**Atp6v1g3 (V-type proton ATPase subunit G 3), Mus musculus [Q8BMC1]**

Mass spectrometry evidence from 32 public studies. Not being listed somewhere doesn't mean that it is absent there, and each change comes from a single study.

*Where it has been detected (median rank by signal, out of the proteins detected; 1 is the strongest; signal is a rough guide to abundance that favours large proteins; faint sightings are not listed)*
* kidney cortex	rank 290 of 1800 (1 study)
* kidney abscess (Mus musculus with Staphylococcus aureus)	rank 400 of 2100 (1 study)
* kidney tubules	rank 1100 of 6100 (2 studies, 1000 to 1200)
* abscess interface (Mus musculus with Staphylococcus aureus)	rank 690 of 2200 (1 study)
* kidney	rank 1400 of 5100 (23 studies, middle half 1100 to 2100)
* glomerulus	rank 2300 of 4200 (3 studies, 1900 to 2600)
* liver	rank 5300 of 11000 (1 study)
* brain	rank 5700 of 11000 (1 study)
* kidney glomerulus	rank 5600 of 8800 (1 study)

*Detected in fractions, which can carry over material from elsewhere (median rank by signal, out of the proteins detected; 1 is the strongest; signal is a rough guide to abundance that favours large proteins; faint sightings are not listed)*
* kidney, nuclear extract	rank 930 of 7200 (1 study)

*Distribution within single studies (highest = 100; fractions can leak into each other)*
* kidney 100, liver 20, brain 18
* kidney 100

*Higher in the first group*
* 4 weeks vs 1 week of age, in kidney of C57BL/6J mice: 2.6x (n=10)

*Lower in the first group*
* unilateral ureteral obstruction vs sham operation, in kidney of adult mice: 2x (n=5)
* ischemia-reperfusion injury vs sham, both on methionine-deprived diet, in kidney of male mice: 1.6x (n=3)
* liver-specific Uox knockout vs control, in kidney of mice with hepatocyte-specific Uox deletion and control mice: 1.6x (n=6)

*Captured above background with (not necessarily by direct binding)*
* Anxa1-Cre APEX2 pull-down vs Cre-negative control, Lrrk2 G2019S vehicle, in streptavidin pull-downs of APEX2-biotinylated proteins from the striatum of adult mice with Anxa1-Cre-targeted dopamine axons: quantified only in G2019S vehicle (n=3)

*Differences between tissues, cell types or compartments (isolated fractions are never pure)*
* kidney vs brain, in Mus musculus: 5.6x higher (n=2)
* kidney vs liver, ZT4, in Mus musculus nuclear extract: quantified only in Kidney ZT4 (n=3)
* kidney vs liver, ZT7, in Mus musculus nuclear extract: quantified only in Kidney ZT7 (n=3)